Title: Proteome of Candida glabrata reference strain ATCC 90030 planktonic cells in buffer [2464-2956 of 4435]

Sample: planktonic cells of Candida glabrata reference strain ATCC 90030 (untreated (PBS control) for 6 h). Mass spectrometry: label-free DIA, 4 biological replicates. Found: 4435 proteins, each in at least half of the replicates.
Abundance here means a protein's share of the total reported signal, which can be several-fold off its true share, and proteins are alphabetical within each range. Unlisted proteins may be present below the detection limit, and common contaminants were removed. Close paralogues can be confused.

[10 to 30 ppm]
• AIM3-2 (Altered inheritance of mitochondria protein 3-2)
• AMT1 (Metal-activated transcriptional activator protein AMT1)
• ANP1 (ANP1)
• APS1 (AP complex subunit sigma)
• ART10 (Arrestin-related trafficking adapter 10)
• ASK1 (DASH complex subunit ASK1)
• ASK10 (Activator of SKN7 protein 10)
• ATG13 (Autophagy-related protein 13)
• ATG23 (Autophagy-related protein 23)
• ATM1 (Iron-sulfur clusters transporter ATM1, mitochondrial)
• ATP23 (Mitochondrial inner membrane protease ATP23)
• BEM2 (Rho-GAP domain-containing protein)
• BIG1 (Protein BIG1)
• BLI1 (Biogenesis of lysosome-related organelles complex 1 subunit BLI1)
• BRE2 (SPRY domain-containing protein)
• BYE1 (Transcription factor BYE1)
• CAF17 (Iron-sulfur cluster assembly factor IBA57 homolog, mitochondrial)
• CAGL0A00187g (FYVE-type domain-containing protein)
• CAGL0A00297g (J domain-containing protein)
• CAGL0A00385g (Uncharacterized protein)
• CAGL0A00891g (Actin interacting protein 3 C-terminal domain-containing protein)
• CAGL0A01221g (Aquaporin-1)
• CAGL0A02046g (Arrestin C-terminal-like domain-containing protein)
• CAGL0A02706g (Rad60/SUMO-like domain-containing protein)
• CAGL0A03014g (NADPH:adrenodoxin oxidoreductase, mitochondrial)
• CAGL0A03564g (RIC1 C-terminal alpha solenoid region domain-containing protein)
• CAGL0A03905g (Heme-binding protein HMX1)
• CAGL0A04279g (Uncharacterized protein)
• CAGL0B00330g (DNA replication checkpoint mediator MRC1 domain-containing protein)
• CAGL0B03113g (F-box protein YLR352W)
• CAGL0B03289g (Peptidase M20 dimerisation domain-containing protein)
• CAGL0B04279g (SET domain-containing protein)
• CAGL0C00517g (Protein arginine N-methyltransferase)
• CAGL0C00759g (Protein IFH1)
• CAGL0C01375g (Jacalin-type lectin domain-containing protein)
• CAGL0C01441g (Uncharacterized protein)
• CAGL0C02123g (J domain-containing protein)
• CAGL0C02805g (GPN-loop GTPase 2)
• CAGL0C02893g (non-specific serine/threonine protein kinase)
• CAGL0C03399g (poly(A)-specific ribonuclease)
• CAGL0C03465g (Uncharacterized protein)
• CAGL0C04026g (Alpha-1,3-mannosyltransferase MNT3)
• CAGL0D00594g (Transcriptional regulatory protein RXT3)
• CAGL0D00836g (SYO1-like TPR repeats domain-containing protein)
• CAGL0D01012g (Transcription factor MBP1)
• CAGL0D02464g (SAC domain-containing protein)
• CAGL0D02970g (FHA domain-containing protein)
• CAGL0D03168g (Adenylate cyclase)
• CAGL0D03278g (Proteasome chaperone 3)
• CAGL0D04730g (Letm1 RBD domain-containing protein)
• CAGL0D04796g (N-acetyltransferase domain-containing protein)
• CAGL0D04972g (Tafazzin family protein)
• CAGL0D05192g (Cytochrome b-c1 complex subunit 6, mitochondrial)
• CAGL0D05318g (Respiratory supercomplex factor 1, mitochondrial)
• CAGL0D05346g (Trafficking protein particle complex subunit 20)
• CAGL0D05588g (Sof1-like protein domain-containing protein)
• CAGL0D05632g (Cytochrome c oxidase copper chaperone)
• CAGL0D06644g (Protein NUD1)
• CAGL0E00891g (Protein STB3)
• CAGL0E00957g (Exocyst complex component SEC5)
• CAGL0E01441g (RING-type domain-containing protein)
• CAGL0E02673g (U three protein 23)
• CAGL0E02827g (Uncharacterized protein)
• CAGL0E02849g (Phospholipid/glycerol acyltransferase domain-containing protein)
• CAGL0E03828g (Proteasome component ECM29)
• CAGL0E04026g (Cytochrome B pre-mRNA-processing protein 2)
• CAGL0E04070g (Protein-lysine N-methyltransferase)
• CAGL0E04114g (Protein AFG1)
• CAGL0E04312g (Transcription factor STP1)
• CAGL0E04708g (Lipase 2)
• CAGL0E04774g (SVF1-like protein)
• CAGL0E04928g (Peptide chain release factor 1, mitochondrial)
• CAGL0E04972g (Protein transport protein TIP20)
• CAGL0E05632g (Amino acid permease/ SLC12A domain-containing protein)
• CAGL0E06314g (37S ribosomal protein S22, mitochondrial)
• CAGL0F00209g (Major facilitator superfamily (MFS) profile domain-containing protein)
• CAGL0F00451g (Replication factor C subunit 2)
• CAGL0F02277g (Nuclear pore protein)
• CAGL0F02497g (Exocyst complex component Sec10-like alpha-helical bundle domain-containing protein)
• CAGL0F03025g (Zn(2)-C6 fungal-type domain-containing protein)
• CAGL0F03113g (PX domain-containing protein)
• CAGL0F03949g (Trafficking protein particle complex II-specific subunit 130)
• CAGL0F04191g (Uncharacterized protein)
• CAGL0F04389g (AP-2 complex subunit alpha)
• CAGL0F05247g (Actin patches distal protein 1)
• CAGL0F05489g (FHA domain-containing protein)
• CAGL0F05599g (C3H1-type domain-containing protein)
• CAGL0F06457g (Sorting assembly machinery 37 kDa subunit)
• CAGL0F06523g (RNA helicase)
• CAGL0F06633g (UBX domain-containing protein)
• CAGL0F06831g (IPT/TIG domain-containing protein)
• CAGL0F07007g (Protein-serine/threonine kinase)
• CAGL0F07161g (Uncharacterized protein)
• CAGL0F07183g (ABC1 atypical kinase-like domain-containing protein)
• CAGL0F08063g (ENTH domain-containing protein)
• CAGL0F08789g (Tryptophan synthase beta chain-like PALP domain-containing protein)
• CAGL0G00682g (GOLD domain-containing protein)
• CAGL0G00946g (Sulfhydryl oxidase)
• CAGL0G01276g (Uncharacterized protein)
• CAGL0G01298g (Conserved oligomeric Golgi complex subunit 5)
• CAGL0G01342g (Vacuolar segregation protein 7)
• CAGL0G01584g (SANT domain-containing protein)
• CAGL0G01969g (Flavoprotein domain-containing protein)
• CAGL0G02211g (Nucleoporin NUP133)
• CAGL0G02387g (LIM zinc-binding domain-containing protein)
• CAGL0G02805g (DBF2 kinase activator protein MOB1)
• CAGL0G02893g (NADH kinase POS5, mitochondrial)
• CAGL0G02959g (Protein NNF2)
• CAGL0G03333g (Regulator of Ty1 transposition protein 105)
• CAGL0G04059g (General transcription and DNA repair factor IIH)
• CAGL0G04389g (GATA-type domain-containing protein)
• CAGL0G04543g (Vacuolar protein-sorting-associated protein 60)
• CAGL0G04983g (Uncharacterized protein)
• CAGL0G05511g (RRM domain-containing protein)
• CAGL0G05852g (Deoxycytidylate deaminase)
• CAGL0G06270g (Phospholipid-transporting ATPase)
• CAGL0G06622g (Amino acid transporter transmembrane domain-containing protein)
• CAGL0G07447g (MIOREX complex component 4)
• CAGL0G07777g (GTPase-activating protein GYP2)
• CAGL0G09317g (Ribosomal RNA-processing protein 41)
• CAGL0G09515g (glucan 1,3-beta-glucosidase)
• CAGL0G09779g (Pre-mRNA 3'-end-processing endonuclease polyadenylation factor C-term domain-containing protein)
• CAGL0H00550g (Protein ILM1)
• CAGL0H00891g (Calponin-homology (CH) domain-containing protein)
• CAGL0H01749g (Uncharacterized protein)
• CAGL0H02079g (Brix domain-containing protein)
• CAGL0H02255g (DUF221-domain-containing protein)
• CAGL0H02651g (E3 ubiquitin-protein ligase listerin)
• CAGL0H02893g (Inactive deaminase)
• CAGL0H03003g (Vacuolar protein sorting-associated protein 45)
• CAGL0H03729g (Target of rapamycin complex subunit LST8)
• CAGL0H03927g (Suppressor protein STP22 of temperature-sensitive alpha-factor receptor and arginine permease)
• CAGL0H03949g (Protein DOM34 homolog)
• CAGL0H04037g (CBM21 domain-containing protein)
• CAGL0H04235g (tRNA-dihydrouridine(16/17) synthase)
• CAGL0H04389g (Phosphatidylglycerophosphatase GEP4, mitochondrial)
• CAGL0H04411g (Ribosomal RNA-processing protein 44)
• CAGL0H05291g (VPS9 domain-containing protein)
• CAGL0H05775g (Tyrosine--tRNA ligase)
• CAGL0H05863g (Elongator complex protein 4)
• CAGL0H05973g (Uncharacterized protein)
• CAGL0H06171g (Protein ATS1)
• CAGL0H07227g (Methyltransferase domain-containing protein)
• CAGL0H08019g (Serine/threonine-protein kinase RIO2)
• CAGL0H08063g (2,4-dienoyl-CoA reductase [(3E)-enoyl-CoA-producing])
• CAGL0H08261g (UspA domain-containing protein)
• CAGL0H08547g (N-acetyltransferase domain-containing protein)
• CAGL0H09130g (LicD/FKTN/FKRP nucleotidyltransferase domain-containing protein)
• CAGL0H09504g (Protoporphyrinogen oxidase)
• CAGL0H09680g (Exocyst complex component Sec3 PIP2-binding N-terminal domain-containing protein)
• CAGL0H09746g (Golgi apyrase)
• CAGL0H10010g (Uncharacterized protein)
• CAGL0H10274g (RING-type domain-containing protein)
• CAGL0I00902g (GATA-type domain-containing protein)
• CAGL0I01276g (Trans-sulfuration enzyme)
• CAGL0I01342g (low-specificity L-threonine aldolase)
• CAGL0I01474g (DNA replication factor Cdt1 C-terminal domain-containing protein)
• CAGL0I01980g (Protein SIP3)
• CAGL0I02332g (GTPase MTG2, mitochondrial)
• CAGL0I02684g (Endonuclease/exonuclease/phosphatase domain-containing protein)
• CAGL0I02816g (C2H2-type domain-containing protein)
• CAGL0I02882g (Maf-like protein)
• CAGL0I03608g (Sas10 C-terminal domain-containing protein)
• CAGL0I04752g (Phosphatidate cytidylyltransferase)
• CAGL0I05082g (RRM domain-containing protein)
• CAGL0I05544g (DNA repair protein RAD51 homolog)
• CAGL0I05698g (6-phosphofructokinase)
• CAGL0I05918g (Mitochondrial import inner membrane translocase subunit TIM17)
• CAGL0I06809g (HhH-GPD domain-containing protein)
• CAGL0I07117g (Thiamine pyrophosphokinase)
• CAGL0I07447g (Major facilitator superfamily (MFS) profile domain-containing protein)
• CAGL0I07645g (Replication factor C subunit 4)
• CAGL0I07909g (Ras-GAP domain-containing protein)
• CAGL0I07953g (Target of rapamycin complex 2 subunit AVO1)
• CAGL0I07997g (N-terminal acetyltransferase B complex subunit MDM20)
• CAGL0I08437g (Cleavage/polyadenylation specificity factor A subunit N-terminal domain-containing protein)
• CAGL0I08855g (Trafficking protein particle complex II-specific subunit 65)
• CAGL0I09988g (RING-type domain-containing protein)
• CAGL0J00693g (Myosin-1)
• CAGL0J00803g (MAP-homologous protein 1)
• CAGL0J00913g (Non-structural maintenance of chromosomes element 1 homolog)
• CAGL0J01529g (PHD-type domain-containing protein)
• CAGL0J01914g (RRM domain-containing protein)
• CAGL0J02618g (Uncharacterized protein)
• CAGL0J04642g (DOCKER domain-containing protein)
• CAGL0J04796g (RING-type domain-containing protein)
• CAGL0J05940g (non-specific serine/threonine protein kinase)
• CAGL0J06534g (Nucleoporin NUP188)
• CAGL0J06996g (GTPase-activating protein BEM3)
• CAGL0J08008g (Uncharacterized protein)
• CAGL0J08118g (Vacuolar protein sorting-associated protein IST1)
• CAGL0J08184g (Amino acid permease/ SLC12A domain-containing protein)
• CAGL0J08349g (PH domain-containing protein)
• CAGL0J08459g (PSP1 C-terminal domain-containing protein)
• CAGL0J09108g (RING-type E3 ubiquitin transferase)
• CAGL0J10054g (Actin-related protein 5)
• CAGL0J10120g (Fork-head transcriptional regulator 2)
• CAGL0J10758g (Glutamine-dependent NAD(+) synthetase)
• CAGL0J10890g (Brix domain-containing protein)
• CAGL0J11264g (Oxidoreductase)
• CAGL0J11418g (Uncharacterized protein)
• CAGL0J11660g (DNA topoisomerase I)
• CAGL0K00451g (Proteasome assembly chaperone 2)
• CAGL0K00957g (Elongator complex protein 2)
• CAGL0K01287g (Sm domain-containing protein)
• CAGL0K01309g (UPF3 domain-containing protein)
• CAGL0K01331g (Serine/threonine-protein phosphatase)
• CAGL0K01419g (Mtf2-like C-terminal domain-containing protein)
• CAGL0K01529g (tRNA-5-taurinomethyluridine 2-sulfurtransferase)
• CAGL0K01639g (Uncharacterized protein)
• CAGL0K01793g (GOLD domain-containing protein)
• CAGL0K02189g (VPS4-associated protein 1)
• CAGL0K02211g (Uncharacterized protein)
• CAGL0K02453g (Chromatin assembly factor 1 subunit p90)
• CAGL0K02739g (TLC domain-containing protein)
• CAGL0K03113g (OBG-type G domain-containing protein)
• CAGL0K03597g (Mitochondrial inner membrane i-AAA protease supercomplex subunit MGR3)
• CAGL0K04015g (AB hydrolase-1 domain-containing protein)
• CAGL0K05423g (Type 2A phosphatase activator TIP41)
• CAGL0K07898g (Uncharacterized protein)
• CAGL0K08118g (PX domain-containing protein)
• CAGL0K08140g (Trafficking protein particle complex subunit BET3)
• CAGL0K08206g (Uncharacterized protein)
• CAGL0K08426g (GOLD domain-containing protein)
• CAGL0K08646g (Protein KTI12)
• CAGL0K09812g (RRM domain-containing protein)
• CAGL0K10010g (Ribosomal RNA-processing protein 8)
• CAGL0K10296g (SGNH hydrolase-type esterase domain-containing protein)
• CAGL0K10318g (Rho-type GTPase-activating protein 1)
• CAGL0K10406g (Peptide hydrolase)
• CAGL0K10714g (Arrestin C-terminal-like domain-containing protein)
• CAGL0K11044g (Large ribosomal subunit protein uL5m)
• CAGL0K11110g (Altered inheritance of mitochondria protein 21)
• CAGL0L00979g (Calcineurin-like phosphoesterase domain-containing protein)
• CAGL0L01221g (Fibronectin type-III domain-containing protein)
• CAGL0L01639g (ubiquitinyl hydrolase 1)
• CAGL0L02211g (Protein MEH1)
• CAGL0L02783g (dynamin GTPase)
• CAGL0L03113g (Protein GMH1)
• CAGL0L03377g (Zn(2)-C6 fungal-type domain-containing protein)
• CAGL0L03960g (RING-type E3 ubiquitin transferase)
• CAGL0L04114g (H/ACA ribonucleoprotein complex non-core subunit NAF1)
• CAGL0L04202g (Nicotinamide riboside kinase)
• CAGL0L04290g (E3 SUMO-protein ligase SIZ2)
• CAGL0L04554g (sphingosine kinase)
• CAGL0L04994g (Factor arrest protein 3)
• CAGL0L05368g (Pre-mRNA-processing protein PRP40)
• CAGL0L06116g (2-hydroxyacid dehydrogenase)
• CAGL0L07128g (UBX domain-containing protein)
• CAGL0L07700g (DNA polymerase)
• CAGL0L07744g (ABC transporter domain-containing protein)
• CAGL0L07898g (Carbohydrate kinase PfkB domain-containing protein)
• CAGL0L07920g (Thiaminase-2/PQQC domain-containing protein)
• CAGL0L07942g (Sm domain-containing protein)
• CAGL0L07986g (Ectonucleotide pyrophosphatase/phosphodiesterase 1)
• CAGL0L08162g (DNA-binding protein SNT1)
• CAGL0L08250g (DNA 3'-5' helicase)
• CAGL0L08360g (Aminopeptidase)
• CAGL0L08778g (Transcription initiation factor TFIID subunit 3)
• CAGL0L08888g (SSD domain-containing protein)
• CAGL0L09020g (Vacuolar-sorting protein SNF8)
• CAGL0L09174g (Uncharacterized protein)
• CAGL0L10494g (Rab-GAP TBC domain-containing protein)
• CAGL0L11704g (Protein SPT2)
• CAGL0L12276g (Uncharacterized protein)
• CAGL0L12562g (C2H2-type domain-containing protein)
• CAGL0L12804g (Mannan polymerase complexes subunit MNN9)
• CAGL0L13046g (MIP18 family-like domain-containing protein)
• CAGL0M00550g (cystathionine gamma-synthase)
• CAGL0M00572g (Protein-lysine N-methyltransferase EFM3)
• CAGL0M00594g (C2H2-type domain-containing protein)
• CAGL0M01056g (PIN domain-containing protein)
• CAGL0M02805g (Uncharacterized protein)
• CAGL0M02871g (Alpha-1,2-mannosyltransferase MNN5)
• CAGL0M03091g (tRNA ligase)
• CAGL0M03641g (Rab-GAP TBC domain-containing protein)
• CAGL0M03729g (non-specific serine/threonine protein kinase)
• CAGL0M04455g (Sigma-like sequence protein 1, mitochondrial)
• CAGL0M04477g (RNA polymerase I-specific transcription initiation factor RRN5)
• CAGL0M04741g (Thioredoxin domain-containing protein)
• CAGL0M04895g (E3 ubiquitin-protein ligase PEP5)
• CAGL0M05159g (ribonuclease III)
• CAGL0M05225g (Mitochondrial carrier protein RIM2)
• CAGL0M05687g (NAD(+) diphosphatase)
• CAGL0M06259g (Dynamin-type G domain-containing protein)
• CAGL0M06391g (Protein MBA1, mitochondrial)
• CAGL0M07381g (Uncharacterized protein)
• CAGL0M08030g (peptidylprolyl isomerase)
• CAGL0M08668g (RING-type E3 ubiquitin transferase)
• CAGL0M08734g (FAS1 domain-containing protein CAGL0M08734g)
• CAGL0M08800g (BZIP domain-containing protein)
• CAGL0M08932g (DUF2470 domain-containing protein)
• CAGL0M09691g (RRM Nup35-type domain-containing protein)
• CAGL0M09845g (Uncharacterized protein)
• CAGL0M10725g (pyridoxal kinase)
• CAGL0M10934g (aminodeoxychorismate synthase)
• CAGL0M11176g (Serine hydrolase domain-containing protein)
• CAGL0M11236g (Large ribosomal subunit protein mL53)
• CAGL0M11462g (AB hydrolase-1 domain-containing protein)
• CAGL0M11660g (glycerol-1-phosphatase)
• CAGL0M12342g (PHO85 cyclin-7)
• CAGL0M13453g (GPI transamidase component GPI16)
• CAGL0M13959g (Elongator complex protein 6)
• CCC1 (Protein CCC1)
• CDC53 (Cullin family profile domain-containing protein)
• CGI121 (EKC/KEOPS complex subunit CGI121)
• CKA1 (Casein kinase II subunit alpha)
• CLP1 (mRNA cleavage and polyadenylation factor CLP1)
• CNH1 (Na(+)/H(+) antiporter)
• COG6 (Conserved oligomeric Golgi complex subunit 6)
• COQ6 (Ubiquinone biosynthesis monooxygenase COQ6, mitochondrial)
• CTM1 (Cytochrome c lysine N-methyltransferase 1)
• CWC26 (Pre-mRNA-splicing factor CWC26)
• DAM1 (DASH complex subunit DAM1)
• DBP10 (ATP-dependent RNA helicase DBP10)
• DBP7 (ATP-dependent RNA helicase DBP7)
• DIC1 (Mitochondrial dicarboxylate transporter)
• DIM1 (Dimethyladenosine transferase)
• EFM7 (Protein N-terminal and lysine N-methyltransferase EFM7)
• EMI1 (Early meiotic induction protein 1)
• EPL1 (Enhancer of polycomb-like protein 1)
• ERG11 (Lanosterol 14-alpha demethylase)
• ERG2 (C-8 sterol isomerase)
• ERG27 (3-keto-steroid reductase)
• ERG3 (Delta(7)-sterol 5(6)-desaturase)
• ERG4 (Delta(24(24(1)))-sterol reductase)
• EXO70 (Exocyst complex protein EXO70)
• EXO84 (Exocyst complex component EXO84)
• FAL1 (ATP-dependent RNA helicase FAL1)
• FIP1 (Pre-mRNA polyadenylation factor FIP1)
• FKS1 (1,3-beta-glucan synthase)
• GCN2 (eIF-2-alpha kinase GCN2)
• GCN5 (Histone acetyltransferase GCN5)
• GLM6 (C2H2-type domain-containing protein)
• GLN3 (GATA-type domain-containing protein)
• HEM1 (5-aminolevulinate synthase, mitochondrial)
• HER2 (Glutamyl-tRNA(Gln) amidotransferase subunit A, mitochondrial)
• HIR2 (Protein HIR2)
• HXT3 (Major facilitator superfamily (MFS) profile domain-containing protein)
• IBD2 (Protein IBD2)
• INO2 (BHLH domain-containing protein)
• IRC5 (Uncharacterized protein)
• KAR3 (Kinesin motor domain-containing protein)
• KRE28 (Outer kinetochore KNL1 complex subunit KRE28)
• KXD1 (Biogenesis of lysosome-related organelles complex 1 subunit KXD1)
• LAF1 (WD repeat-containing protein)
• LEA1 (U2 small nuclear ribonucleoprotein A')
• LEM3 (Alkylphosphocholine resistance protein LEM3)
• MCD4 (GPI ethanolamine phosphate transferase 1)
• MDL1 (ATP-dependent permease MDL1, mitochondrial)
• MET12 (MTHFR SAM-binding regulatory domain-containing protein)
• MET4 (Met4p)
• MMT2 (Cation efflux protein transmembrane domain-containing protein)
• MNN11 (Alpha-1,6-mannosyltransferase MNN11)
• MPH1 (ATP-dependent DNA helicase MPH1)
• MRH4 (ATP-dependent RNA helicase MRH4, mitochondrial)
• MSN4 (C2H2-type domain-containing protein)
• MSN5 (Importin N-terminal domain-containing protein)
• NEP1 (Ribosomal RNA small subunit methyltransferase NEP1)
• NOP14 (Probable nucleolar complex protein 14)
• NOP8 (RRM domain-containing protein)
• NTH2 (Trehalase)
• PDE2 (Phosphodiesterase)
• PEX5 (Peroxisomal targeting signal receptor)
• PGS1 (CDP-diacylglycerol--glycerol-3-phosphate 3-phosphatidyltransferase)
• PHO23 (Chromatin modification-related protein)
• PHO91 (SPX domain-containing protein)
• PKH2 (non-specific serine/threonine protein kinase)
• PNS1 (Protein PNS1)
• PPM1 (Leucine carboxyl methyltransferase 1)
• PSD2 (Phosphatidylserine decarboxylase proenzyme 2)
• PSF3 (DNA replication complex GINS protein PSF3)
• PSY2 (Serine/threonine-protein phosphatase 4 regulatory subunit 3)
• PSY4 (Serine/threonine-protein phosphatase 4 regulatory subunit 2)
• PTK2 (Serine/threonine-protein kinase PTK2)
• RAD5 (DNA repair protein RAD5)
• RAD52 (DNA repair and recombination protein RAD52)
• RBD2 (Rhomboid-type serine protease 2)
• REH1 (C2H2-type domain-containing protein)
• RGT1 (Glucose transport transcription regulator RGT1)
• RIB2 (tRNA pseudouridine(32) synthase)
• RNA14 (mRNA 3'-end-processing protein RNA14)
• RRD1 (Serine/threonine-protein phosphatase 2A activator 1)
• RRG9 (Required for respiratory growth protein 9, mitochondrial)
• RRP36 (rRNA biogenesis protein RRP36)
• RTG2 (Uncharacterized protein)
• SAC7 (Rho-GAP domain-containing protein)
• SDA1 (Protein SDA1)
• SET2 (Histone-lysine N-methyltransferase, H3 lysine-36 specific)
• SET3 (SET domain-containing protein 3)
• SET5 (Histone-lysine N-methyltransferase SET5)
• SGF73 (SCA7 domain-containing protein)
• SKY1 (non-specific serine/threonine protein kinase)
• SMF3 (Iron transporter SMF3)
• SNF6 (Transcription regulatory protein SNF6)
• SPT3 (Protein SPT3)
• SPT8 (Transcription factor spt8 beta-propeller domain-containing protein)
• SRB8 (Mediator of RNA polymerase II transcription subunit 12)
• STT4 (1-phosphatidylinositol 4-kinase)
• SUN4 (Uncharacterized protein)
• SUS1 (Transcription and mRNA export factor SUS1)
• SWC4 (SWR1-complex protein 4)
• TAF4 (Transcription initiation factor TFIID subunit 4)
• TDA11 (Topoisomerase I damage affected protein 11)
• TIM54 (Mitochondrial import inner membrane translocase subunit TIM54)
• TIR4 (Cold shock-induced protein TIR1)
• TPO3 (Multidrug transporter TPO3)
• TRM7 (Putative tRNA (cytidine(32)/guanosine(34)-2'-O)-methyltransferase)
• UNG1 (Uracil-DNA glycosylase)
• URM1 (Ubiquitin-related modifier 1)
• UTP10 (U3 small nucleolar RNA-associated protein 10)
• VTS1 (RNA-binding protein VTS1)
• YBP1 (YAP1-binding protein 1)
• YFH7 (ATP-dependent kinase YFH7)
• YPS2 (Peptidase A1 domain-containing protein)
• YTH1 (mRNA 3'-end-processing protein YTH1)

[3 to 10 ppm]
• AIM3-1 (Altered inheritance of mitochondria protein 3-1)
• BSP1 (Protein BSP1)
• CAGL0A02024g (Cullin-associated NEDD8-dissociated protein 1)
• CAGL0B01727g (Sugar kinase)
• CAGL0B03091g (Bud site selection protein 8)
• CAGL0B04851g (DH domain-containing protein)
• CAGL0C01969g (DUF155 domain-containing protein)
• CAGL0C02013g (Mitochondrial carrier)
• CAGL0C03135g (Condensin complex subunit 1)
• CAGL0C04048g (Alpha-1,3-mannosyltransferase MNT3)
• CAGL0C04631g (Phospholipid scramblase)
• CAGL0C04917g (Carbamoyl phosphate synthase arginine-specific large chain)
• CAGL0C05005g (non-specific serine/threonine protein kinase)
• CAGL0D01232g (MRH domain-containing protein)
• CAGL0D02332g (Cleavage and polyadenylation specificity factor subunit 2)
• CAGL0D03212g (Nucleoporin POM34)
• CAGL0D05258g (Structural maintenance of chromosomes protein)
• CAGL0D06600g (Protein kinase domain-containing protein)
• CAGL0E01309g (Choline kinase)
• CAGL0E01617g (Magnesium transporter ALR1)
• CAGL0E02079g (Transcription activator GCR1-like domain-containing protein)
• CAGL0E02321g (Lysophospholipase)
• CAGL0E03311g (GTP-binding protein)
• CAGL0E06446g (Lariat debranching enzyme C-terminal domain-containing protein)
• CAGL0F00759g (Dolichyl-phosphate-mannose--protein mannosyltransferase)
• CAGL0F03179g (GPI transamidase component GPI17)
• CAGL0F03465g (Ubiquitin ligase-binding protein BUL2)
• CAGL0F07645g (U3 small nucleolar RNA-associated protein 11)
• CAGL0G02453g (Peptide transporter PTR2)
• CAGL0G02717g (glucan 1,4-alpha-glucosidase)
• CAGL0G05093g (ABC transporter domain-containing protein)
• CAGL0G06050g (Uncharacterized protein)
• CAGL0H00330g (Protein FMP27, mitochondrial)
• CAGL0H01507g (Zn(2)-C6 fungal-type domain-containing protein)
• CAGL0H07447g (Inner centromere protein ARK-binding domain-containing protein)
• CAGL0H10494g (Nuclear pore complex protein)
• CAGL0I05104g (proline--tRNA ligase)
• CAGL0J01507g (Sister chromatid cohesion protein PDS5)
• CAGL0J11352g (ubiquitinyl hydrolase 1)
• CAGL0K00517g (Serine/threonine-protein kinase TOR)
• CAGL0K03993g (DNA/RNA-binding protein Alba-like domain-containing protein)
• CAGL0K06875g (Tyrosyl-DNA phosphodiesterase 1)
• CAGL0K06897g (Uncharacterized protein)
• CAGL0K11363g (Protein IVY1)
• CAGL0L00297g (Transcription initiation factor TFIID subunit 2)
• CAGL0L02629g (F-box domain-containing protein)
• CAGL0L07260g (U1-type domain-containing protein)
• CAGL0L09735g (DNA helicase)
• CAGL0L09845g (Uncharacterized protein)
• CAGL0M00506g (Importin N-terminal domain-containing protein)
• CAGL0M00924g (Protein ECM30)
• CAGL0M01496g (Importin N-terminal domain-containing protein)
• CAGL0M02453g (Proteasome chaperone 4)
• CAGL0M03135g (Arrestin C-terminal-like domain-containing protein)
• CAGL0M07001g (Late endosomal/lysosomal adaptor and MAPK and MTOR activator 5)
• CAGL0M07139g (Lunapark zinc ribbon domain-containing protein)
• CAGL0M13409g (Raptor N-terminal CASPase-like domain-containing protein)
• CIS1 (Autophagy-related protein 31)
• CWH41 (Mannosyl-oligosaccharide glucosidase)
• DML1 (Protein DML1)
• DPH2 (2-(3-amino-3-carboxypropyl)histidine synthase subunit 2)
• EAF5 (Chromatin modification-related protein EAF5)
• FPS1 (Glycerol uptake/efflux facilitator protein)
• GLM5 (MI domain-containing protein)
• KKQ8 (Probable serine/threonine-protein kinase KKQ8)
• KRE9 (Cell wall synthesis protein KRE9)
• MDM12 (Mitochondrial distribution and morphology protein 12)
• MEC3 (DNA damage checkpoint control protein MEC3)
• MED1 (Mediator of RNA polymerase II transcription subunit 1)
• MIG1 (C2H2-type domain-containing protein)
• NMD4 (Nonsense-mediated decay protein 4)
• PEP12 (t-SNARE coiled-coil homology domain-containing protein)
• ROK1 (ATP-dependent RNA helicase ROK1)
• SPB4 (ATP-dependent rRNA helicase SPB4)
• TFB2 (General transcription and DNA repair factor IIH subunit TFB2)
• VAB2 (Biogenesis of lysosome-related organelles complex 1 subunit VAB2)
• ZCF15 (Zn(2)-C6 fungal-type domain-containing protein)